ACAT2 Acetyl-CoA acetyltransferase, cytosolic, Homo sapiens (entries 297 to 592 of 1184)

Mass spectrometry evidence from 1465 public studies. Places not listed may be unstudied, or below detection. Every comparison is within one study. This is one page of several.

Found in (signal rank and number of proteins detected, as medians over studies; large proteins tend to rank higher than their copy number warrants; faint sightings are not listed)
* vertebra bone marrow: rank 810 of 5400 (1 study)
* SeAx cells: rank 650 of 3500 (1 study)
* skin organoid epidermis: rank 920 of 7100 (1 study)
* BT40 cells: rank 750 of 4600 (1 study)
* SUP-T1 cells: rank 570 of 2700 (2 studies, 540 to 600)
* LGG275 astrocytoma cells: rank 800 of 5300 (1 study)
* TT cells: rank 990 of 8100 (1 study)
* iPSC-derived astrocytes (Homo sapiens with JC polyomavirus): rank 960 of 7600 (1 study)
* liver metastasis: rank 930 of 7000 (1 study)
* adrenal medulla: rank 540 of 2400 (1 study)
* HEL cells: rank 820 of 5500 (1 study)
* SEM cells: rank 1000 of 8100 (1 study)
* H1299 cells: rank 950 of 7300 (3 studies, 600 to 970)
* SK-N-BE(2) cells (Homo sapiens with Human alphaherpesvirus 3): rank 830 of 5600 (1 study)
* U251 cells: rank 820 of 5400 (3 studies, 490 to 1100)
* RKO cells: rank 810 of 5200 (9 studies, middle half 580 to 1200)
* Mono-Mac-6 cells: rank 870 of 6000 (1 study)
* OVCAR-3 cells: rank 1100 of 8700 (2 studies, 370 to 1700)
* MKN cells: rank 530 of 2200 (1 study)
* olfactory neuroepithelial cells: rank 610 of 2900 (1 study)
* LNCaP AI cells: rank 930 of 6700 (1 study)
* PANC-1 and stellate cell co-culture: rank 530 of 2200 (1 study)
* medulloblastoma: rank 1000 of 7700 (2 studies, 830 to 1200)
* HGEK-16 gingival keratinocytes: rank 630 of 3100 (1 study)
* A549-hACE2 cells: rank 930 of 6700 (1 study)
* frontal cortex: rank 680 of 3500 (6 studies, 480 to 920)
* premotor cortex: rank 700 of 3700 (1 study)
* lung microvascular endothelial cells: rank 780 of 4600 (1 study)
* gastric cancer cell lines: rank 990 of 7500 (1 study)
* hippocampus: rank 740 of 4100 (4 studies, 520 to 910)
* embryoid bodies: rank 980 of 7200 (1 study)
* OCI-AML3 cells: rank 760 of 4300 (3 studies, 740 to 970)
* bone marrow reticulocytes: rank 480 of 1700 (1 study)
* temporal lobe: rank 710 of 3800 (1 study)
* WPMY-1 cells: rank 640 of 3100 (1 study)
* metastatic pancreatic ductal adenocarcinoma tumor: rank 970 of 7000 (1 study)
* OSU-CLL cells: rank 340 of 840 (1 study)
* mammary xenograft tumor (Homo sapiens with Mus musculus): rank 1100 of 8100 (1 study)
* perirhinal cortex: rank 820 of 4900 (1 study)
* SK-N-SH cells: rank 670 of 3300 (1 study)
* 143B cells: rank 790 of 4500 (1 study)
* bone marrow mesenchymal progenitor cells: rank 690 of 3500 (1 study)
* T cells: rank 720 of 3700 (7 studies, 260 to 1300)
* stratum corneum: rank 700 of 3500 (1 study)
* choroid plexus organoids: rank 930 of 6300 (1 study)
* THP-1 cells: rank 790 of 4400 (19 studies, middle half 590 to 1100)
* NIH:OVCAR-3 cells: rank 830 of 4900 (1 study)
* cerebral cortex: rank 800 of 4600 (6 studies, 460 to 1100)
* RERF-LC-KJ cells: rank 680 of 3300 (1 study)
* esophagus: rank 810 of 4600 (4 studies, 72 to 1100)
* SK-N-SH cells (Homo sapiens with Japanese encephalitis virus): rank 680 of 3200 (1 study)
* trophectoderm stem cells: rank 660 of 3000 (1 study)
* air-liquid interface bronchial epithelial cultures (Homo sapiens with Rhinovirus C): rank 520 of 1900 (1 study)
* A549-hACE2 cells (Homo sapiens with Severe acute respiratory syndrome coronavirus 2): rank 1000 of 6700 (1 study)
* cytotrophoblast progenitor cells: rank 660 of 2900 (1 study)
* 2102Ep cells: rank 700 of 3200 (1 study)
* PEER cells: rank 720 of 3400 (1 study)
* P12-ICHIKAWA cells: rank 710 of 3300 (1 study)
* pelvis bone marrow: rank 920 of 5500 (1 study)
* blood: rank 380 of 950 (3 studies, 300 to 550)
* CA1 region of hippocampus: rank 910 of 5300 (1 study)
* endometrial organoids: rank 400 of 1100 (1 study)
* luminal progenitor cells: rank 950 of 5800 (1 study)
* BE(2)-C cells: rank 920 of 5400 (2 studies, 490 to 1400)
* H1688 cells: rank 580 of 2200 (1 study)
* ovarian clear cell carcinoma cells: rank 980 of 6100 (1 study)
* MIA PaCa-2 cells: rank 910 of 5200 (12 studies, middle half 650 to 1500)
* podocytes: rank 650 of 2700 (2 studies, 480 to 830)
* NCI-H1650 cells: rank 730 of 3300 (1 study)
* Caki-1 cells: rank 670 of 2800 (2 studies, 470 to 870)
* LOUCY cells: rank 760 of 3600 (1 study)
* OECM-1 cells: rank 1000 of 6700 (1 study)
* SK-N-SH cells (Homo sapiens with West Nile virus): rank 720 of 3200 (1 study)
* SK-OV-3 cells: rank 750 of 3400 (6 studies, 390 to 1400)
* LNCaP-abl cells: rank 550 of 1900 (1 study)
* 1BR3-hTERT cells: rank 1100 of 7400 (1 study)
* internal thoracic artery endothelial cells: rank 700 of 3000 (1 study)
* OE19 cells: rank 730 of 3200 (1 study)
* HFF-1 cells (Homo sapiens with Monkeypox virus): rank 710 of 3000 (1 study)
* ME-1 cells: rank 980 of 5800 (1 study)
* tumor pericytes: rank 960 of 5600 (1 study)
* intervertebral disc: rank 480 of 1400 (1 study)
* cultured cancer cells: rank 1200 of 8300 (1 study)
* HCC38 cells: rank 400 of 960 (1 study)
* SW620 cells: rank 920 of 5000 (6 studies, 580 to 1600)
* iPSC-derived cardiomyocytes: rank 880 of 4600 (8 studies, middle half 680 to 1100)
* dorsal subventricular zone: rank 360 of 770 (1 study)
* triple-negative breast cancer cells: rank 620 of 2300 (1 study)
* OCI cells: rank 700 of 2900 (1 study)
* mobilized peripheral blood CD34+ cells: rank 1200 of 8300 (1 study)
* HPAF-II cells: rank 680 of 2700 (3 studies, 680 to 1000)
* regulatory T cells: rank 730 of 3100 (1 study)
* substantia nigra: rank 750 of 3200 (4 studies, 530 to 1300)
* medulloblastoma tumor: rank 1200 of 8300 (1 study)
* H460 cells: rank 920 of 4800 (2 studies, 380 to 1500)
* MOLT-16 cells: rank 770 of 3400 (1 study)
* conventional CD4+ T cells: rank 720 of 3000 (1 study)
* olfactory bulb: rank 730 of 3000 (2 studies, 670 to 800)
* LPS141 cells: rank 1100 of 6600 (1 study)
* stem cell-derived cardiomyocyte aggregates: rank 840 of 4000 (1 study)
* OCI-AML2 cells: rank 970 of 5200 (2 studies, 640 to 1300)
* HEK293T cells (Homo sapiens with Human immunodeficiency virus 2): rank 380 of 810 (1 study)
* RPTEC/TERT1 cells: rank 770 of 3300 (2 studies, 740 to 810)
* MDA-MB-231 cells: rank 860 of 4200 (39 studies, middle half 570 to 1300)
* A549 cells (Homo sapiens with Severe acute respiratory syndrome coronavirus 2): rank 860 of 4100 (4 studies, 610 to 1800)
* gingival crevicular fluid (Homo sapiens with microbial community): rank 670 of 2500 (1 study)
* induced hepatocytes: rank 1000 of 5900 (1 study)
* HCT-15 cells: rank 1000 of 5900 (2 studies, 940 to 1100)
* KM12SM cells: rank 1100 of 6700 (1 study)
* fibroblasts (Homo sapiens with human cytomegalovirus): rank 1100 of 6600 (1 study)
* brain: rank 910 of 4500 (4 studies, 770 to 1300)
* HCC827 cells: rank 910 of 4500 (2 studies, 630 to 1200)
* 3D intestinal model (Homo sapiens with Entamoeba histolytica): rank 480 of 1200 (1 study)
* liver spheroids: rank 830 of 3700 (2 studies, 770 to 890)
* testicular peritubular cells: rank 690 of 2600 (2 studies, 650 to 730)
* BT-474 cells: rank 1000 of 5800 (4 studies, 660 to 1500)
* cholangiocytes: rank 1200 of 7500 (1 study)
* 3D intestinal model: rank 450 of 1100 (1 study)
* Burkitt lymphoma tumor: rank 960 of 4900 (1 study)
* Panc 10.05 cells: rank 1000 of 5500 (1 study)
* prefrontal cortex: rank 990 of 5100 (2 studies, 320 to 1700)
* cerebellum: rank 850 of 3700 (5 studies, 470 to 1300)
* leukemic stem/progenitor cells: rank 1200 of 7800 (1 study)
* SK-N-SH cells (Homo sapiens with Severe acute respiratory syndrome coronavirus 2): rank 950 of 4600 (1 study)
* thrombus: rank 590 of 1800 (2 studies, 310 to 860)
* HCC1937 cells: rank 890 of 4100 (1 study)
* renal proximal tubular epithelial cells (Homo sapiens with BK polyomavirus): rank 1200 of 7500 (1 study)
* SIG-M5 cells: rank 1100 of 5800 (1 study)
* H4 neuroglioma cells: rank 820 of 3500 (1 study)
* urothelial tumor cells: rank 860 of 3700 (1 study)
* NLF cells: rank 840 of 3600 (1 study)
* Hs68 cells: rank 480 of 1200 (1 study)
* foreskin fibroblasts: rank 770 of 3000 (3 studies, 480 to 3500)
* Ewing sarcoma xenograft tumors (Homo sapiens with Mus musculus): rank 1100 of 5600 (1 study)
* A549 cells (Homo sapiens with Influenza B virus): rank 1000 of 5300 (1 study)
* renal proximal tubular epithelial cells: rank 1200 of 7500 (1 study)
* ACHN cells: rank 830 of 3400 (1 study)
* H1944 cells: rank 740 of 2700 (1 study)
* Huh7 cells (Homo sapiens with MERS coronavirus): rank 1200 of 6900 (1 study)
* colorectal adenoma: rank 1000 of 5200 (2 studies, 850 to 1200)
* urothelial tumoroids: rank 890 of 3800 (1 study)
* HT-29 cells: rank 1200 of 7100 (6 studies, 260 to 2300)
* 3D bone model: rank 830 of 3300 (1 study)
* SNU-387 cells: rank 1100 of 6300 (2 studies, 1000 to 1300)
* occipital cortex: rank 890 of 3800 (1 study)
* A1847 cells: rank 960 of 4400 (1 study)
* MD55A3 cells: rank 1300 of 7700 (1 study)
* SK-N-BE(2) cells: rank 1200 of 6600 (2 studies, 960 to 1400)
* THP-1 macrophages: rank 920 of 4000 (10 studies, middle half 740 to 1100)
* melanoma: rank 1200 of 7300 (3 studies, 710 to 1600)
* BT-549 cells: rank 1100 of 5900 (4 studies, 910 to 1500)
* upper respiratory tract swabs (Homo sapiens with Severe acute respiratory syndrome coronavirus 2): rank 510 of 1200 (1 study)
* ChiPS4 cells: rank 910 of 3900 (1 study)
* SQ20B cells: rank 840 of 3200 (1 study)
* carotid artery: rank 690 of 2200 (1 study)
* prostate cancer cells: rank 1400 of 8400 (2 studies, 530 to 2200)
* platelets: rank 850 of 3300 (6 studies, 380 to 1300)
* esophageal epithelium: rank 740 of 2500 (1 study)
* H1792 cells: rank 800 of 2900 (1 study)
* LM2 cells: rank 1300 of 7400 (1 study)
* LS1034 cells: rank 1300 of 7900 (1 study)
* endometrial stromal cells: rank 530 of 1300 (1 study)
* OVCAR-8 cells: rank 1200 of 6000 (3 studies, 860 to 1500)
* A431 cells: rank 1200 of 6200 (4 studies, 1000 to 2800)
* MCF-7 cells: rank 980 of 4200 (35 studies, middle half 740 to 1400)
* mammary epithelial and breast cancer cell lines: rank 990 of 4300 (1 study)
* H4 cells: rank 1100 of 5100 (1 study)
* skin: rank 750 of 2400 (12 studies, middle half 490 to 890)
* glioblastoma stem cells: rank 820 of 2900 (2 studies, 180 to 1500)
* iPSC-derived podocytes: rank 880 of 3400 (1 study)
* IGROV1 cells: rank 1100 of 5200 (1 study)
* CD3+ T cells: rank 850 of 3100 (1 study)
* peripheral blood leukocytes: rank 970 of 4100 (1 study)
* iris: rank 800 of 2800 (1 study)
* peripheral blood leukemia cells: rank 1200 of 5600 (3 studies, 870 to 1200)
* hTERT RPE-1 cells: rank 1300 of 7100 (3 studies, 890 to 1700)
* ES-2 cells: rank 1100 of 4800 (1 study)
* AML blasts: rank 1200 of 5800 (2 studies, 780 to 1600)
* patient-derived tumoroids: rank 1300 of 6600 (1 study)
* pancreatic cancer cells: rank 1200 of 6300 (3 studies, 1200 to 1300)
* maternal-fetal contact region: rank 540 of 1200 (1 study)
* glioblastoma cells: rank 1100 of 5000 (6 studies, 230 to 1900)
* RC-K8 cells: rank 1400 of 7800 (1 study)
* ERα-CALUX cells: rank 1100 of 4700 (1 study)
* tear fluid: rank 860 of 3000 (5 studies, 540 to 1400)
* U2OS cells: rank 1100 of 5000 (19 studies, middle half 710 to 1500)
* bone marrow leukemic blasts: rank 730 of 2200 (1 study)
* neuroblastoma cells: rank 810 of 2700 (2 studies, 590 to 1000)
* ARPE-19 cells: rank 1300 of 6600 (2 studies, 460 to 2100)
* naive B cells: rank 900 of 3300 (2 studies, 700 to 1100)
* EBC-1 cells: rank 1100 of 5000 (2 studies, 750 to 1500)
* SW1710 cells: rank 790 of 2500 (1 study)
* NB1 cells: rank 1400 of 8300 (2 studies, 580 to 2300)
* naive pluripotent stem cells: rank 1000 of 4300 (1 study)
* CD4+ T cells: rank 1100 of 5200 (4 studies, 1000 to 2400)
* CD8+ T cells: rank 820 of 2600 (3 studies, 660 to 1100)
* hepatocyte-like cells: rank 910 of 3300 (1 study)
* peripheral blood AML blasts: rank 1200 of 5500 (1 study)
* epidermis: rank 690 of 1900 (3 studies, 380 to 1000)
* T-ALL cells: rank 1100 of 4800 (2 studies, 780 to 1400)
* Kasumi-1 cells: rank 1100 of 4500 (3 studies, 820 to 1200)
* activated CD4+ T cells: rank 950 of 3400 (1 study)
* synovial fibroblasts: rank 1300 of 6000 (1 study)
* cardiac fibroblasts: rank 920 of 3200 (2 studies, 830 to 1000)
* lung: rank 1100 of 4600 (6 studies, 800 to 2000)
* SD-1 cells: rank 1200 of 5700 (1 study)
* AMO-1 cells: rank 1000 of 3900 (2 studies, 660 to 1400)
* subcutaneous adipose tissue: rank 920 of 3100 (4 studies, 600 to 1300)
* thymus: rank 920 of 3100 (1 study)
* white matter: rank 840 of 2600 (5 studies, 470 to 1300)
* KM12C cells: rank 1400 of 6800 (1 study)
* VM-Cub-1 cells: rank 820 of 2400 (1 study)
* colon mucosa: rank 1000 of 3700 (4 studies, 820 to 1500)
* bone marrow mesenchymal stem cells: rank 1100 of 4000 (3 studies, 570 to 1400)
* Tig120 fibroblasts: rank 980 of 3500 (1 study)
* intestine: rank 820 of 2400 (2 studies, 390 to 1200)
* HL-60 cells: rank 1100 of 4600 (6 studies, 640 to 2400)
* HPAC cells: rank 830 of 2400 (3 studies, 450 to 940)
* A549 cells (Homo sapiens with Influenza A virus): rank 1400 of 7100 (4 studies, 700 to 2100)
* PC-3 cells: rank 1300 of 5800 (10 studies, middle half 670 to 1600)
* ML-2 cells: rank 1300 of 5800 (1 study)
* diffuse intrinsic pontine glioma cells: rank 860 of 2600 (1 study)
* gastric tumor tissue immune cells: rank 690 of 1600 (1 study)
* cardiac organoids: rank 1200 of 5200 (2 studies, 690 to 1800)
* cancer-associated fibroblasts: rank 1400 of 6700 (2 studies, 920 to 1900)
* MM.1S cells: rank 1300 of 5600 (8 studies, middle half 900 to 1500)
* NCI-H660 cells: rank 1700 of 9500 (1 study)
* epidermal keratinocytes: rank 930 of 2900 (3 studies, 210 to 1400)
* umbilical vein endothelial cells: rank 1100 of 4100 (6 studies, 490 to 1600)
* low-grade serous ovarian carcinoma cell lines: rank 1300 of 5500 (1 study)
* iPSC-derived astrocytes: rank 1400 of 6800 (4 studies, 370 to 3300)
* pheochromocytoma cells: rank 1000 of 3600 (1 study)
* SW48 cells: rank 1000 of 3400 (1 study)
* 1411H cells: rank 790 of 2100 (1 study)
* H441 cells: rank 1500 of 7700 (2 studies, 1300 to 1700)
* LNCaP cells: rank 1200 of 5000 (8 studies, middle half 1100 to 1300)
* mesenchymal stem cells: rank 1400 of 6300 (3 studies, 800 to 1700)
* HCCLM3 cells: rank 1300 of 5800 (1 study)
* endometrium: rank 1100 of 4000 (1 study)
* OMM2.5 cells: rank 1000 of 3400 (1 study)
* OCI-AML5 cells: rank 1300 of 5900 (1 study)
* HFE145 cells: rank 850 of 2400 (1 study)
* induced regulatory T cells: rank 1000 of 3500 (1 study)
* MDA-MB-231-LM2 cells: rank 1300 of 5600 (1 study)
* trigeminal ganglion: rank 840 of 2300 (1 study)
* ovarian tumor: rank 1500 of 7300 (3 studies, 1200 to 1600)
* chronic lymphocytic leukemia cells: rank 1100 of 3800 (3 studies, 620 to 1800)
* alveolar type 2 epithelial cells: rank 900 of 2600 (1 study)
* dermal lymphatic endothelial cells: rank 1200 of 4600 (1 study)
* AGS cells: rank 1300 of 5300 (3 studies, 920 to 1900)
* dermal fibroblasts: rank 1300 of 5700 (9 studies, middle half 1200 to 2200)
* tumor-associated macrophages: rank 1200 of 4700 (2 studies, 1100 to 1400)
* NALM-6 cells: rank 1600 of 8100 (1 study)
* prostate: rank 900 of 2500 (3 studies, 230 to 1100)
* VL-17A cells: rank 1400 of 6100 (1 study)
* HCT116 cells: rank 1300 of 5100 (34 studies, middle half 890 to 1600)
* gingiva: rank 680 of 1400 (1 study)
* 451Lu cells: rank 1100 of 4000 (1 study)
* QH cells: rank 1100 of 3500 (1 study)
* CD4+CCR6+ T cells: rank 1300 of 5000 (1 study)
* Hs 578T cells: rank 1400 of 5600 (2 studies, 780 to 1900)
* osteosarcoma cells: rank 1500 of 7100 (1 study)
* MDA-MB-436 cells: rank 730 of 1600 (1 study)
* striatum: rank 530 of 840 (1 study)
* colorectal tumor: rank 1200 of 4000 (5 studies, 860 to 2300)
* A549 cells (Homo sapiens with Human adenovirus C serotype 5): rank 1400 of 5600 (1 study)
* bone marrow stromal stem cells: rank 1100 of 3700 (1 study)
* circulating osteoprogenitor cells: rank 980 of 2900 (1 study)
* subplate: rank 530 of 830 (1 study)
* OCI-Ly1 cells: rank 1600 of 7900 (1 study)
* CFPAC-1 cells: rank 860 of 2200 (2 studies, 830 to 890)
* MFM223 and MDA-MB-231 cells: rank 1500 of 6900 (1 study)
* CD8+ T cell clones: rank 980 of 2800 (1 study)
* aortic smooth muscle cells: rank 1300 of 5300 (1 study)
* A375 cells: rank 1400 of 5900 (14 studies, middle half 1000 to 1700)
* colon: rank 1200 of 4400 (6 studies, 760 to 2000)
* saliva (microbial community with Homo sapiens): rank 620 of 1100 (1 study)
* monocytes: rank 1000 of 2900 (4 studies, 820 to 1100)
* OVSAHO cells: rank 1300 of 5000 (1 study)
* tumor interstitial fluid: rank 890 of 2200 (1 study)
* 92-1 cells: rank 1000 of 2900 (1 study)
* bone marrow mesenchymal stromal cells: rank 1400 of 5800 (1 study)
* astrocytes: rank 1200 of 4000 (3 studies, 680 to 2000)
* A549 cells: rank 1500 of 6300 (28 studies, middle half 1000 to 2200)
* HFFF-TERT fibroblasts: rank 1600 of 6900 (2 studies, 1400 to 1700)
* cerebellar cortex: rank 530 of 790 (1 study)
* blood platelets: rank 970 of 2600 (4 studies, 760 to 2000)
* UPMM2 cells: rank 1000 of 3000 (1 study)
* skeletal muscle myotubes: rank 1100 of 3400 (2 studies, 980 to 1300)
* SU.86.86 cells: rank 1700 of 7900 (1 study)
* iPSC-derived midbrain progenitor cells: rank 1600 of 6700 (1 study)
* MCF7-TR cells: rank 690 of 1300 (1 study)
* ocular surface: rank 770 of 1600 (1 study)
* BJ-5ta cells: rank 1500 of 6400 (1 study)
* sperm: rank 1100 of 3300 (8 studies, middle half 630 to 1300)
* cartilage chondrocytes: rank 1100 of 3100 (1 study)